Danio rerio obscurin-like 1a (obsl1a)

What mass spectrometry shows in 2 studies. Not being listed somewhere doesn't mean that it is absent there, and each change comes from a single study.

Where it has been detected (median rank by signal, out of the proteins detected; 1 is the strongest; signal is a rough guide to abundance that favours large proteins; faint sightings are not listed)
- ventricle  no. 1300 of 5000 (1 study)
- atrium  no. 1600 of 5300 (1 study)
- larval trunk  no. 1900 of 6800 (1 study)